Cell-surface glycoproteins of the human SUP-B15 B-ALL line [1-390 of 2343]

SUP-B15 is a Philadelphia chromosome-positive (BCR-ABL1) B-cell acute lymphoblastic leukaemia line. Surface glycoproteins of live cells were labelled by periodate oxidation and biocytin hydrazide coupling, then enriched on neutravidin beads and digested on the beads for label-free mass spectrometry. The data form part of a survey of B-ALL surface proteomes for immunotherapy targets.

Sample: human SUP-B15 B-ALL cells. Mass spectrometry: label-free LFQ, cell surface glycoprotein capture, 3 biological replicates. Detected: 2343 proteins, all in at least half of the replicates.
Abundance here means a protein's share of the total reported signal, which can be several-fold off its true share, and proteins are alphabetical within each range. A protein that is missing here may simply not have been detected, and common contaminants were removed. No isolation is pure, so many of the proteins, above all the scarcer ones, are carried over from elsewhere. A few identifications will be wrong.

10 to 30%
gene,name
SLC3A2,Amino acid transporter heavy chain SLC3A2

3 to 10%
gene,name
TFRC,Transferrin receptor protein 1

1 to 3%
gene_name,protein
ATP1B3,Sodium/potassium-transporting ATPase subunit beta-3
B2M,Beta-2-microglobulin
HLA-A,"HLA class I histocompatibility antigen, A alpha chain"
HLA-B,"HLA class I histocompatibility antigen, B alpha chain"
HLA-DRA,"HLA class II histocompatibility antigen, DR alpha chain"
ITGB1,Integrin beta-1
MCAM,Cell surface glycoprotein MUC18
PECAM1,Platelet endothelial cell adhesion molecule
PTK7,Inactive tyrosine-protein kinase 7
SLC7A5,Large neutral amino acids transporter small subunit 1
SPN,Leukosialin
TUBB4B,Tubulin beta-4B chain

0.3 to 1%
gene,protein
ABCC1,Multidrug resistance-associated protein 1
ABCC4,ATP-binding cassette sub-family C member 4
ACTG1,"Actin, cytoplasmic 2"
ADGRE5,Adhesion G protein-coupled receptor E5
ATP1A1,Sodium/potassium-transporting ATPase subunit alpha-1
ATP5F1A,"ATP synthase F(1) complex subunit alpha, mitochondrial"
BSG,Basigin
CD19,B-lymphocyte antigen CD19
CD34,Hematopoietic progenitor cell antigen CD34
CD38,ADP-ribosyl cyclase/cyclic ADP-ribose hydrolase 1
CD47,Leukocyte surface antigen CD47
EEF1A1/EEF1A1P5,Elongation factor 1-alpha 1
ENG,Endoglin
H4C1,Histone H4
HLA-DRB1,"HLA class II histocompatibility antigen, DRB1 beta chain"
HLA-G,"HLA class I histocompatibility antigen, alpha chain G"
HNRNPU,Heterogeneous nuclear ribonucleoprotein U
HSP90AB1,Heat shock protein HSP 90-beta
HSP90B1,Endoplasmin
HSPA5,Endoplasmic reticulum chaperone BiP
HSPD1,"60 kDa heat shock protein, mitochondrial"
INSR,Insulin receptor
ITGA4,Integrin alpha-4
ITGA5,Integrin alpha-5
MYH9,Myosin-9
PDIA3,Protein disulfide-isomerase A3
PLXND1,Plexin-D1
PRDX1,Peroxiredoxin-1
PRKDC,DNA-dependent protein kinase catalytic subunit
PTPRF,Receptor-type tyrosine-protein phosphatase F
RAN,GTP-binding nuclear protein Ran
RPS3,Small ribosomal subunit protein uS3
RPS9,Small ribosomal subunit protein uS4
SLC12A2,Solute carrier family 12 member 2
SLC1A5,Neutral amino acid transporter B(0)
SLC25A6,ADP/ATP translocase 3
SLC4A7,Sodium bicarbonate cotransporter 3
TOP2B,DNA topoisomerase 2-beta
TUBA1B,Tubulin alpha-1B chain

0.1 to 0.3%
gene,name
ALCAM,CD166 antigen
ANO6,Anoctamin-6
ATP11C,Phospholipid-transporting ATPase IG
CANX,Calnexin
CD22,B-cell receptor CD22
CD44,CD44 antigen
CD74,HLA class II histocompatibility antigen gamma chain
CD99,CD99 antigen
CNNM3,Metal transporter CNNM3
CXCR4,C-X-C chemokine receptor type 4
DAG1,Dystroglycan 1
DKC1,H/ACA ribonucleoprotein complex subunit DKC1
ELFN2,Protein phosphatase 1 regulatory subunit 29
EMB,Embigin
EPHB4,Ephrin type-B receptor 4
EPRS1,Bifunctional glutamate/proline--tRNA ligase
F11R,Junctional adhesion molecule A
FLT3,Receptor-type tyrosine-protein kinase FLT3
GALNT2,Polypeptide N-acetylgalactosaminyltransferase 2
GANAB,Neutral alpha-glucosidase AB
GAPDH,Glyceraldehyde-3-phosphate dehydrogenase
GLUD1/GLUD2,"Glutamate dehydrogenase 1, mitochondrial"
GYPC,Glycophorin-C
H2BC14/H2BC15/H2BC9/…,Histone H2B type 1-M
H3C15,Histone H3.2
HLA-C,"HLA class I histocompatibility antigen, C alpha chain"
HLA-DPA1,"HLA class II histocompatibility antigen, DP alpha 1 chain"
HSPA8,Heat shock cognate 71 kDa protein
HSPA9,"Stress-70 protein, mitochondrial"
HSPB1,Heat shock protein beta-1
HYOU1,Hypoxia up-regulated protein 1
ICAM2,Intercellular adhesion molecule 2
IMMT,MICOS complex subunit MIC60
KMT2C,Histone-lysine N-methyltransferase 2C
LAIR1,Leukocyte-associated immunoglobulin-like receptor 1
LNPEP,Leucyl-cystinyl aminopeptidase
MKI67,Proliferation marker protein Ki-67
NECTIN2,Nectin-2
NEO1,Neogenin
NPM1,Nucleophosmin
NRP1,Neuropilin-1
NUMA1,Nuclear mitotic apparatus protein 1
P4HB,Protein disulfide-isomerase
PARP1,Poly [ADP-ribose] polymerase 1
PHB1,Prohibitin 1
PHB2,Prohibitin-2
PIEZO1,Piezo-type mechanosensitive ion channel component 1
PKM,Pyruvate kinase PKM
PLXNA1,Plexin-A1
PLXNB2,Plexin-B2
PLXNC1,Plexin-C1
PTPRA,Receptor-type tyrosine-protein phosphatase alpha
PTPRC,Receptor-type tyrosine-protein phosphatase C
PTPRJ,Receptor-type tyrosine-protein phosphatase eta
RPL10,Large ribosomal subunit protein uL16
RPL13,Large ribosomal subunit protein eL13
RPL17,Large ribosomal subunit protein uL22
RPL23,Large ribosomal subunit protein uL14
RPL28,Large ribosomal subunit protein eL28
RPL4,Large ribosomal subunit protein uL4
RPN1,Dolichyl-diphosphooligosaccharide--protein glycosyltransferase subunit 1
RPS11,Small ribosomal subunit protein uS17
RPS15A,Small ribosomal subunit protein uS8
RPS2,Small ribosomal subunit protein uS5
RPS23,Small ribosomal subunit protein uS12
RPS27A/UBB/UBC,Ubiquitin-ribosomal protein eS31 fusion protein
RPS3A,Small ribosomal subunit protein eS1
SCARB1,Scavenger receptor class B member 1
SDK2,Protein sidekick-2
SEMA4D,Semaphorin-4D
SLC12A7,Solute carrier family 12 member 7
SLC1A4,Neutral amino acid transporter A
SLC25A5,ADP/ATP translocase 2
SLC2A1,"Solute carrier family 2, facilitated glucose transporter member 1"
SLC39A10,Zinc transporter ZIP10
SLC39A6,Zinc transporter ZIP6
SLC43A3,Equilibrative nucleobase transporter 1
SLC44A2,Choline transporter-like protein 2
SLC7A1,High affinity cationic amino acid transporter 1
SPTAN1,"Spectrin alpha chain, non-erythrocytic 1"
TENM4,Teneurin-4
TPBG,Trophoblast glycoprotein
TUBB,Tubulin beta chain
TUFM,"Elongation factor Tu, mitochondrial"
UQCRC2,"Cytochrome b-c1 complex subunit 2, mitochondrial"
VIM,Vimentin

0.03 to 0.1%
symbol,protein_name
ABCD3,ATP-binding cassette sub-family D member 3
ABCE1,ATP-binding cassette sub-family E member 1
ACTC1/ACTA1,"Actin, alpha cardiac muscle 1"
ADAM10,Disintegrin and metalloproteinase domain-containing protein 10
ADCY6,Adenylate cyclase type 6
ADGRA3,Adhesion G protein-coupled receptor A3
ANO1,Anoctamin-1
ANXA2/ANXA2P2,Annexin A2
ANXA6,Annexin A6
ASS1,Argininosuccinate synthase
ATAD3A,ATPase family AAA domain-containing protein 3A
ATG9A,Autophagy-related protein 9A
ATP2B4,Plasma membrane calcium-transporting ATPase 4
ATP5F1B,"ATP synthase F(1) complex subunit beta, mitochondrial"
ATP5F1C,"ATP synthase F(1) complex subunit gamma, mitochondrial"
BMPR2,Bone morphogenetic protein receptor type-2
BTN2A1,Butyrophilin subfamily 2 member A1
BTN3A3,Butyrophilin subfamily 3 member A3
C2CD5,C2 domain-containing protein 5
CACHD1,VWFA and cache domain-containing protein 1
CAD,Multifunctional protein CAD
CALR,Calreticulin
CALU,Calumenin
CAND1,Cullin-associated NEDD8-dissociated protein 1
CAV1,Caveolin-1
CCT2,T-complex protein 1 subunit beta
CCT3,T-complex protein 1 subunit gamma
CCT8,T-complex protein 1 subunit theta
CD46,Membrane cofactor protein
CD53,Leukocyte surface antigen CD53
CD58,Lymphocyte function-associated antigen 3
CD72,B-cell differentiation antigen CD72
CD84,SLAM family member 5
CD99L2,CD99 antigen-like protein 2
CDH4,Cadherin-4
CDK1,Cyclin-dependent kinase 1
CFL1,Cofilin-1
CHD4,Chromodomain-helicase-DNA-binding protein 4
CKAP4,Cytoskeleton-associated protein 4
CLTC,Clathrin heavy chain 1
CNNM4,Metal transporter CNNM4
COPB1,Coatomer subunit beta
COX4I1,"Cytochrome c oxidase subunit 4 isoform 1, mitochondrial"
COX5A,"Cytochrome c oxidase subunit 5A, mitochondrial"
CTBP1,C-terminal-binding protein 1
CTSC,Dipeptidyl peptidase 1
DDOST,Dolichyl-diphosphooligosaccharide--protein glycosyltransferase 48 kDa subunit
DDX17,Probable ATP-dependent RNA helicase DDX17
DDX21,Nucleolar RNA helicase 2
DDX5,Probable ATP-dependent RNA helicase DDX5
DHX15,ATP-dependent RNA helicase DHX15
DISP1,Protein dispatched homolog 1
DLAT,"Dihydrolipoyllysine-residue acetyltransferase component of pyruvate dehydrogenase complex, mitochondrial"
DNAJB11,DnaJ homolog subfamily B member 11
DOCK11,Dedicator of cytokinesis protein 11
DSP,Desmoplakin
DYNC1H1,Cytoplasmic dynein 1 heavy chain 1
ECH1,"Delta(3,5)-Delta(2,4)-dienoyl-CoA isomerase, mitochondrial"
EEF1G,Elongation factor 1-gamma
EEF2,Elongation factor 2
ELFN1,Protein ELFN1
ENO1,Alpha-enolase
ERAP1,Endoplasmic reticulum aminopeptidase 1
ERAP2,Endoplasmic reticulum aminopeptidase 2
ESAM,Endothelial cell-selective adhesion molecule
EVI2B,Protein EVI2B
FASN,Fatty acid synthase
FBL,rRNA 2'-O-methyltransferase fibrillarin
FCGR2A,Low affinity immunoglobulin gamma Fc region receptor II-a
FLNB,Filamin-B
FLVCR1,Choline/ethanolamine transporter FLVCR1
GALNT1,Polypeptide N-acetylgalactosaminyltransferase 1
GLG1,Golgi apparatus protein 1
GNAI2,Guanine nucleotide-binding protein G(i) subunit alpha-2
GNB1,Guanine nucleotide-binding protein G(I)/G(S)/G(T) subunit beta-1
GOLIM4,Golgi integral membrane protein 4
GTF2I,General transcription factor II-I
H1-2,Histone H1.2
H2AC20/H2AC18/H2AC14/…,Histone H2A type 2-C
HLA-DPB1,"HLA class II histocompatibility antigen, DP beta 1 chain"
HLA-E,"HLA class I histocompatibility antigen, alpha chain E"
HNRNPA2B1,Heterogeneous nuclear ribonucleoproteins A2/B1
HNRNPA3,Heterogeneous nuclear ribonucleoprotein A3
HNRNPC,Heterogeneous nuclear ribonucleoproteins C1/C2
HNRNPH1,Heterogeneous nuclear ribonucleoprotein H
HNRNPK,Heterogeneous nuclear ribonucleoprotein K
HNRNPL,Heterogeneous nuclear ribonucleoprotein L
HNRNPM,Heterogeneous nuclear ribonucleoprotein M
HP1BP3,Heterochromatin protein 1-binding protein 3
HSD17B12,Very-long-chain 3-oxoacyl-CoA reductase
HSP90AA1,Heat shock protein HSP 90-alpha
IARS1,"Isoleucine--tRNA ligase, cytoplasmic"
IFI16,Gamma-interferon-inducible protein 16
IGF1R,Insulin-like growth factor 1 receptor
IGF2R,Cation-independent mannose-6-phosphate receptor
IGLL1,Immunoglobulin lambda-like polypeptide 1
IGSF8,Immunoglobulin superfamily member 8
IL7R,Interleukin-7 receptor subunit alpha
IQGAP1,Ras GTPase-activating-like protein IQGAP1
ITGA2,Integrin alpha-2
ITGA9,Integrin alpha-9
JUP,Junction plakoglobin
KCNN4,Intermediate conductance calcium-activated potassium channel protein 4
KPNB1,Importin subunit beta-1
LAMP1,Lysosome-associated membrane glycoprotein 1
LARS1,"Leucine--tRNA ligase, cytoplasmic"
LBR,Delta(14)-sterol reductase LBR
LGALS3BP,Galectin-3-binding protein
LGALS9,Galectin-9
LMAN1,Protein ERGIC-53
LMAN2,Vesicular integral-membrane protein VIP36
LMNB1,Lamin-B1
LRPPRC,"Leucine-rich PPR motif-containing protein, mitochondrial"
LRRC8A,Volume-regulated anion channel subunit LRRC8A
LRRC8C,Volume-regulated anion channel subunit LRRC8C
LRRC8D,Volume-regulated anion channel subunit LRRC8D
MATR3,Matrin-3
MCM6,DNA replication licensing factor MCM6
MCM7,DNA replication licensing factor MCM7
MDH2,"Malate dehydrogenase, mitochondrial"
MME,Neprilysin
MMP14,Matrix metalloproteinase-14
MPZL1,Myelin protein zero-like protein 1
MT-CO2,Cytochrome c oxidase subunit 2
MYBBP1A,Myb-binding protein 1A
MYH10,Myosin-10
MYL6,Myosin light polypeptide 6
MYO18A,Unconventional myosin-XVIIIa
NAT10,RNA cytidine acetyltransferase
NCL,Nucleolin
NDUFS1,"NADH-ubiquinone oxidoreductase 75 kDa subunit, mitochondrial"
NGFR,Tumor necrosis factor receptor superfamily member 16
NIPSNAP1,Protein NipSnap homolog 1
NNT,"NAD(P) transhydrogenase, mitochondrial"
NOMO2/NOMO3,BOS complex subunit NOMO2
NOP56,Nucleolar protein 56
NOP58,Nucleolar protein 58
NPC1,NPC intracellular cholesterol transporter 1
NPTN,Neuroplastin
NUCB2,Nucleobindin-2
NUP210,Nuclear pore membrane glycoprotein 210
P2RX7,P2X purinoceptor 7
P2RY8,S-geranylgeranyl-glutathione receptor P2RY8
PABPC1/PABPC3,Polyadenylate-binding protein 1
PACC1,Proton-activated chloride channel
PDGFRB,Platelet-derived growth factor receptor beta
PDIA4,Protein disulfide-isomerase A4
PDIA6,Protein disulfide-isomerase A6
PFKL,"ATP-dependent 6-phosphofructokinase, liver type"
PHGDH,D-3-phosphoglycerate dehydrogenase
PLXNA2,Plexin-A2
PODXL,Podocalyxin
PRDX4,Peroxiredoxin-4
PRKCSH,Glucosidase 2 subunit beta
PRPF8,Pre-mRNA-processing-splicing factor 8
PTPRE,Receptor-type tyrosine-protein phosphatase epsilon
PTPRG,Receptor-type tyrosine-protein phosphatase gamma
RAB1B,Ras-related protein Rab-1B
RAC2,Ras-related C3 botulinum toxin substrate 2
RACK1,Small ribosomal subunit protein RACK1
RBBP4,Histone-binding protein RBBP4
ROR1,Inactive tyrosine-protein kinase transmembrane receptor ROR1
RPL10A,Large ribosomal subunit protein uL1
RPL11,Large ribosomal subunit protein uL5
RPL15,Large ribosomal subunit protein eL15
RPL18,Large ribosomal subunit protein eL18
RPL18A,Large ribosomal subunit protein eL20
RPL19,Large ribosomal subunit protein eL19
RPL21,Large ribosomal subunit protein eL21
RPL24,Large ribosomal subunit protein eL24
RPL26,Large ribosomal subunit protein uL24
RPL27A,Large ribosomal subunit protein uL15
RPL3,Large ribosomal subunit protein uL3
RPL32,Large ribosomal subunit protein eL32
RPL7,Large ribosomal subunit protein uL30
RPL7A,Large ribosomal subunit protein eL8
RPL8,Large ribosomal subunit protein uL2
RPLP0/RPLP0P6,Large ribosomal subunit protein uL10
RPLP2,Large ribosomal subunit protein P2
RPN2,Dolichyl-diphosphooligosaccharide--protein glycosyltransferase subunit 2
RPS14,Small ribosomal subunit protein uS11
RPS16,Small ribosomal subunit protein uS9
RPS20,Small ribosomal subunit protein uS10
RPS24,Small ribosomal subunit protein eS24
RPS26/RPS26P11,Small ribosomal subunit protein eS26
RPS27,Small ribosomal subunit protein eS27
RPS4X,"Small ribosomal subunit protein eS4, X isoform"
RPS6,Small ribosomal subunit protein eS6
RPS8,Small ribosomal subunit protein eS8
SCARB2,Lysosome membrane protein 2
SCRIB,Protein scribble homolog
SERPINH1,Serpin H1
SF3B1,Splicing factor 3B subunit 1
SHMT2,"Serine hydroxymethyltransferase, mitochondrial"
SLC12A6,Solute carrier family 12 member 6
SLC16A1,Monocarboxylate transporter 1
SLC19A1,Reduced folate transporter
SLC20A1,Sodium-dependent phosphate transporter 1
SLC25A3,Solute carrier family 25 member 3
SLC29A1,Equilibrative nucleoside transporter 1
SLC2A3,"Solute carrier family 2, facilitated glucose transporter member 3"
SLC2A5,"Solute carrier family 2, facilitated glucose transporter member 5"
SLC30A1,Proton-coupled zinc antiporter SLC30A1
SLC38A1,Sodium-coupled neutral amino acid symporter 1
SLC38A2,Sodium-coupled neutral amino acid symporter 2
SLC38A5,Sodium-coupled neutral amino acid transporter 5
SLC43A1,Large neutral amino acids transporter small subunit 3
SLC4A2,Anion exchange protein 2
SLC5A6,Sodium-dependent multivitamin transporter
SLC7A6,Y+L amino acid transporter 2
SLC8A1,Sodium/calcium exchanger 1
SLC9A1,Sodium/hydrogen exchanger 1
SMAGP,Small cell adhesion glycoprotein
SMARCA5,SWI/SNF-related matrix-associated actin-dependent regulator of chromatin subfamily A member 5
SMC1A,Structural maintenance of chromosomes protein 1A
SMC3,Structural maintenance of chromosomes protein 3
SNRNP200,U5 small nuclear ribonucleoprotein 200 kDa helicase
SPTBN1,"Spectrin beta chain, non-erythrocytic 1"
SRRM2,Serine/arginine repetitive matrix protein 2
STOML2,"Stomatin-like protein 2, mitochondrial"
STT3A,Dolichyl-diphosphooligosaccharide--protein glycosyltransferase subunit STT3A
STT3B,Dolichyl-diphosphooligosaccharide--protein glycosyltransferase subunit STT3B
TCP1,T-complex protein 1 subunit alpha
TECR,Very-long-chain enoyl-CoA reductase
TLN1,Talin-1
TM9SF3,Transmembrane 9 superfamily member 3
TMED10,Transmembrane emp24 domain-containing protein 10
TMEM30A,Cell cycle control protein 50A
TMEM94,Transmembrane protein 94
TOP1,DNA topoisomerase 1
TOP2A,DNA topoisomerase 2-alpha
TPR,Nucleoprotein TPR
TRAP1,"Heat shock protein 75 kDa, mitochondrial"
TRIM28,Transcription intermediary factor 1-beta
TRPM7,Transient receptor potential cation channel subfamily M member 7
TSPAN14,Tetraspanin-14
TXN,Thioredoxin
TXNDC5,Thioredoxin domain-containing protein 5
UBA1,Ubiquitin-like modifier-activating enzyme 1
UGGT1,UDP-glucose:glycoprotein glucosyltransferase 1
UHRF1,E3 ubiquitin-protein ligase UHRF1
USP34,Ubiquitin carboxyl-terminal hydrolase 34
VDAC2,Non-selective voltage-gated ion channel VDAC2
VDAC3,Non-selective voltage-gated ion channel VDAC3
XPO1,Exportin-1
XRCC5,X-ray repair cross-complementing protein 5
XRCC6,X-ray repair cross-complementing protein 6

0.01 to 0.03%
gene,name
ACTN4,Alpha-actinin-4
NONO,Non-POU domain-containing octamer-binding protein
RPL37A,Large ribosomal subunit protein eL43
SLC25A1,"Tricarboxylate transport protein, mitochondrial"

The amino acid transporter heavy chain CD98 (SLC3A2) dominates the list, and its partner LAT1 (SLC7A5) also ranks high. The progenitor marker CD34 is prominent, as are molecules more often linked to endothelium, such as PECAM1, endoglin and MCAM. HLA-G, a non-classical class I molecule, is also detected.